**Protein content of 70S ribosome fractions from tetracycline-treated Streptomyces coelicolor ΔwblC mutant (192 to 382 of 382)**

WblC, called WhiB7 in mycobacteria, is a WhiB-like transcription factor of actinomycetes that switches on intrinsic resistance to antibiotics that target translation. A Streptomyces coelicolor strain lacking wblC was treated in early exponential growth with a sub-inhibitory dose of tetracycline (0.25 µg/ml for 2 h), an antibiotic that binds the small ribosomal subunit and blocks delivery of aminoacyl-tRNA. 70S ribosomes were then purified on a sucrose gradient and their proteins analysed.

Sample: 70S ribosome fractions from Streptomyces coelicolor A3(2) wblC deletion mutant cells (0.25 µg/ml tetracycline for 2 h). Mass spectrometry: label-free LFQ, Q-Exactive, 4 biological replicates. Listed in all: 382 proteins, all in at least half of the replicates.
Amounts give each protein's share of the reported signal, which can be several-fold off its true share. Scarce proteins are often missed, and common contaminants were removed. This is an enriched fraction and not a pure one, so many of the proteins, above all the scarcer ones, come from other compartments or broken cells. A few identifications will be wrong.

- Secreted penicillin-binding protein (SCO3901) — 50 ppm
- Glycosyltransferase (SCO6756) — 50 ppm
- Probable cytochrome c oxidase subunit 1-alpha (ctaD1) — 49 ppm
- Homoserine dehydrogenase (thrA) — 49 ppm
- Regulator (SCO5552) — 48 ppm
- Uridine kinase (SCO1975) — 46 ppm
- Fructose-specific permease (SCO3196) — 46 ppm
- Lipoprotein (SCO1557) — 44 ppm
- Cyclopropane-fatty-acyl-phospholipid synthase (SCO3091) — 44 ppm
- RNA-binding S4 domain-containing protein (SCO1991) — 43 ppm
- Transcriptional regulatory protein (SCO2105) — 43 ppm
- tRNA (guanine-N(7)-)-methyltransferase (trmB) — 42 ppm
- DUF2344 domain-containing protein (SCO2600) — 42 ppm
- Acyl carrier protein (acpP) — 42 ppm
- GP-PDE domain-containing protein (SCO5661) — 40 ppm
- Acyltransferase (SCO1085) — 39 ppm
- Cytochrome bc1 complex cytochrome c subunit (qcrC) — 39 ppm
- Cytochrome biogenesis related protein (SCO4475) — 38 ppm
- 1-deoxy-D-xylulose-5-phosphate synthase 2 (dxs2) — 38 ppm
- Proton transport protein (SCO4498) — 38 ppm
- Decarboxylase SCD69.10 (SCO4490) — 38 ppm
- histidine kinase (cvnA13) — 36 ppm
- Phytoene synthase (crtI) — 36 ppm
- UPF0182 protein SCO5204 (SCO5204) — 36 ppm
- Solute-binding protein (Putative secreted protein) (SCO4286) — 35 ppm
- Cobalamin biosynthesis protein CobD (cobD) — 35 ppm
- Regulatory protein (SCO3857) — 35 ppm
- ATP synthase epsilon chain (atpC) — 33 ppm
- Membrane protein (SCO5500) — 32 ppm
- Peptidoglycan D,D-transpeptidase PbpA (SCO4013) — 32 ppm
- D-3-phosphoglycerate dehydrogenase (serA) — 32 ppm
- Pyruvate kinase (pyk2) — 31 ppm
- Deoxyribose-phosphate aldolase (SCO4914) — 31 ppm
- Secreted protein (SCO3844) — 31 ppm
- Lipoprotein (SCO0996) — 30 ppm
- Membrane protein (SCO2887) — 30 ppm
- Dehydrogenase (SCO4764) — 30 ppm
- Penicillin-binding protein (SCO5039) — 29 ppm
- F42a (f42a) — 29 ppm
- ATP-dependent Clp protease proteolytic subunit 1 (clpP1) — 29 ppm
- Oxidase (SCO5966) — 29 ppm
- Conserved hypothetical Sun-family protein SCL6.29c (SCO1472) — 28 ppm
- Formate dehydrogenase (SCO2004) — 28 ppm
- ABC transporter ATP-binding protein (SCO1806) — 28 ppm
- Adenosine deaminase 2 (add2) — 28 ppm
- Aldehyde dehydrogenase (SCO4913) — 27 ppm
- ABC-type polar-amino-acid transporter (gluA) — 27 ppm
- Oligopeptide ABC transporter ATP-binding protein (SCO5480) — 27 ppm
- Membrane protein (SCO3322) — 26 ppm
- Regulatory protein (SCO1122) — 26 ppm
- Phytoene dehydrogenase (SCO6762) — 26 ppm
- Integral membrane efflux protein (SCO2164) — 25 ppm
- Glycine betaine transport ATP-binding protein (opuAA) — 25 ppm
- Membrane protein (SCO2900) — 24 ppm
- Ribosome maturation factor RimM (rimM) — 24 ppm
- UDP-N-acetylglucosamine--N-acetylmuramyl-(pentapeptide) pyrophosphoryl-undecaprenol N-acetylglucosamine transferase (murG) — 24 ppm
- Glutamine--fructose-6-phosphate aminotransferase [isomerizing] (glmS) — 24 ppm
- Probable secreted penicillin-binding protein (SCO2897) — 23 ppm
- LSR2-like protein (SCO4076) — 23 ppm
- Diacetylchitobiose uptake system ATP-binding protein MsiK (msiK) — 22 ppm
- Signal recognition particle receptor FtsY (ftsY) — 22 ppm
- Small secreted protein (SCO3546) — 22 ppm
- Uncharacterized protein (SCO1771) — 22 ppm
- ABC transporter ATP-binding subunit (SCO1922) — 21 ppm
- Lipoprotein (SCO2275) — 21 ppm
- Uncharacterized protein (SCO3897) — 21 ppm
- Apolipoprotein N-acyltransferase (lnt) — 21 ppm
- Glycosyl transferase (SCO2318) — 20 ppm
- Integral membrane lysyl-tRNA synthetase (SCO3397) — 20 ppm
- BldKC, putative ABC transport system integral membrane protein (bldKC) — 20 ppm
- Probable ABC-transport system ATP binding protein (SCO6010) — 19 ppm
- non-specific serine/threonine protein kinase (pkaH) — 19 ppm
- Membrane protein insertase YidC (yidC) — 19 ppm
- Integral membrane transferase (SCO6752) — 19 ppm
- Probable serine/threonine-protein kinase SCO3848 (SCO3848) — 19 ppm
- RNA polymerase-binding protein RbpA (rbpA) — 18 ppm
- Protein RecA (recA) — 18 ppm
- ATP synthase subunit a (atpB) — 18 ppm
- DNA-binding protein (SCO4198) — 18 ppm
- tRNA pseudouridine synthase B (truB) — 18 ppm
- Sugar ABC transporter ATP-binding protein (SCO4886) — 17 ppm
- Zinc-dependent metalloprotease (SCO3407) — 16 ppm
- Lipoprotein (SCO4328) — 16 ppm
- tRNA pseudouridine synthase A (truA) — 15 ppm
- Acyltransferase (SCO1526) — 15 ppm
- Secreted protein (SCO2780) — 15 ppm
- Enolase 1 (eno1) — 15 ppm
- Penicillin acylase (SCO3184) — 15 ppm
- Nitroreductase family deazaflavin-dependent oxidoreductase (SCO7200) — 14 ppm
- Regulatory protein (SCO0608) — 14 ppm
- Dehydrogenase (SCO6449) — 14 ppm
- TetR-family transcriptional regulator (SCO4850) — 14 ppm
- Hydrolase (SCO5172) — 14 ppm
- HTH arsR-type domain-containing protein (SCO4407) — 13 ppm
- DNA-binding protein (SCO4944) — 13 ppm
- Secreted protein (SCO3301) — 12 ppm
- Membrane protein (SCO2616) — 12 ppm
- Integral membrane regulatory protein (SCO3033) — 12 ppm
- Uncharacterized protein (SCO2593) — 12 ppm
- Aldehyde dehydrogenase (SCO4912) — 12 ppm
- Secreted protein (SCO2591) — 12 ppm
- FAD dependent oxidoreductase domain-containing protein (SCO4113) — 11 ppm
- Secreted protein (SCO5798) — 11 ppm
- Protein translocase subunit SecA (secA) — 11 ppm
- Succinate--CoA ligase [ADP-forming] subunit beta 1 (sucC1) — 11 ppm
- ABC transport system sugar binding lipoprotein (SCO6257) — 11 ppm
- Dihydrolipoyl dehydrogenase (pdhL) — 11 ppm
- Glutamine synthetase (glnA) — 11 ppm
- Exopolysaccharide phosphotransferase SCO2592 (SCO2592) — 11 ppm
- Secreted protein (SCO5142) — 10 ppm
- Phytoene synthase (SCO6759) — 10 ppm
- ABC transporter ATP-binding subunit (SCO5393) — 10 ppm
- Integration host factor (sihF) — 10 ppm
- Glycerol dehydrogenase (SCO6754) — 10 ppm
- Methionine import ATP-binding protein MetN (metN) — 10 ppm
- Transcription regulator PadR N-terminal domain-containing protein (SCO3900) — 9.7 ppm
- Secreted protein (SCO3045) — 9.7 ppm
- Integral membrane protein (SCO4849) — 9.6 ppm
- ATP-binding protein (SCO4909) — 9.3 ppm
- Glycine betaine transport system permease protein (opuABC) — 9.3 ppm
- Uncharacterized protein (SCO7718) — 9.2 ppm
- Co-chaperone DjlA N-terminal domain-containing protein (SCO3767) — 9.1 ppm
- GTPase HflX (hflX) — 8.9 ppm
- HNH nuclease domain-containing protein (SCO3262) — 8.8 ppm
- Periplasmic binding protein (atrA) — 8.7 ppm
- Elongation factor Ts (tsf) — 8.6 ppm
- Prokaryotic-type class I peptide chain release factors domain-containing protein (SCO4278) — 8.3 ppm
- Citrate synthase (citA) — 8.3 ppm
- Gp5/Type VI secretion system Vgr protein OB-fold domain-containing protein (SCO4246) — 8.2 ppm
- Membrane protein (SCO3895) — 8.1 ppm
- Winged helix-turn-helix domain-containing protein (SCO3007) — 8 ppm
- ABC transporter ATP-binding component (SCO6758) — 8 ppm
- DNA recombinase (SCO6405) — 7.9 ppm
- ABC transporter ATP-binding protein (SCO3089) — 7.9 ppm
- Bi-functional transferase/deacetylase (SCO2962) — 7.7 ppm
- Ribosomal RNA large subunit methyltransferase G (rlmG) — 7.5 ppm
- Putative lipoprotein SCO4651 (SCO4651) — 7.3 ppm
- Pyruvate dehydrogenase E1 component (aceE1) — 6.8 ppm
- Cell wall synthesis protein Wag31 (SCO2077) — 6.8 ppm
- Cell division protein FtsZ (ftsZ) — 6.7 ppm
- Transport protein (SCO3024) — 6.6 ppm
- Ribonuclease HI (rnhA) — 6.6 ppm
- Ribosomal RNA small subunit methyltransferase G (rsmG) — 6.5 ppm
- Elongation factor 4 (lepA) — 6.4 ppm
- Acyltransferase (SCO1566) — 6.1 ppm
- DNA topoisomerase (ATP-hydrolyzing) (SCO5822) — 6.1 ppm
- Secreted protein (SCO7657) — 5.9 ppm
- TIGR01777 family protein (SCO2190) — 5.7 ppm
- Glyceraldehyde-3-phosphate dehydrogenase (gap) — 5.6 ppm
- Multifunctional 2-oxoglutarate metabolism enzyme (SCO5281) — 5.6 ppm
- Hydrolase (SCO0427) — 5.6 ppm
- WXG100 family type VII secretion target (SCO4509) — 5.5 ppm
- Uncharacterized protein (SCO4244) — 5.4 ppm
- Ribosome-binding factor A (rbfA) — 5.3 ppm
- Stress response protein (SCO3727) — 5.3 ppm
- Secreted protein (SCO2892) — 5.2 ppm
- Enoyl-[acyl-carrier-protein] reductase [NADH] (inhA) — 5.2 ppm
- Membrane protein (SCO4957) — 5.2 ppm
- Glycine dehydrogenase (decarboxylating) (gcvP) — 5.1 ppm
- Cobyric acid synthase (cobQ) — 5.1 ppm
- Lipase (SCO4746) — 5 ppm
- Energy-dependent translational throttle protein EttA (ettA) — 4.8 ppm
- Hydrolytic protein (SCO4256) — 4.8 ppm
- Iron-siderophore uptake system ATP-binding component (SCO1785) — 4.4 ppm
- Alkyl hydroperoxide reductase C (ahpC) — 4.3 ppm
- Nucleotidase (SCO2015) — 4 ppm
- DUF503 domain-containing protein (SCO5707) — 4 ppm
- Uncharacterized protein (SCO5203) — 4 ppm
- Glycerol-3-phosphate dehydrogenase (SCO1661) — 3.9 ppm
- DNA topoisomerase (ATP-hydrolyzing) (SCO5836) — 3.9 ppm
- ABC transporter (SCO6720) — 3.9 ppm
- CHAT domain-containing protein (SCO6994) — 3.8 ppm
- Chaperone protein DnaJ 2 (dnaJ2) — 3.6 ppm
- L-glutamate gamma-semialdehyde dehydrogenase (SCO5520) — 3.5 ppm
- Serine/threonine-protein kinase PkaA (pkaA) — 3.5 ppm
- Homoserine kinase (thrB) — 3.5 ppm
- succinate dehydrogenase (SCO0923) — 3.3 ppm
- Transketolase (tktA1) — 2.9 ppm
- Formamidopyrimidine-DNA glycosylase (mutM) — 2.8 ppm
- LysR-family transcriptional regulator (SCO0298) — 2.4 ppm
- Putative metallopeptidase domain-containing protein (SCO6530) — 2.3 ppm
- Ribosome maturation factor RimP (rimP) — 2.3 ppm
- Phage tail protein (SCO4252) — 2.1 ppm
- Glucose-6-phosphate 1-dehydrogenase (zwf) — 2.1 ppm
- Uncharacterized protein (SCO5813) — 1.9 ppm
- PTS system N-acetylglucosamine-specific EIIC component (nagE2) — 1.5 ppm
- Sulfurtransferase (cysA) — 1.3 ppm
- Isocitrate dehydrogenase [NADP] (idh) — 0.95 ppm
- CTP synthase (pyrG) — 0.95 ppm
- ABC transporter (SCO2463) — 0.55 ppm
- Membrane protein (SCO4128) — 0.49 ppm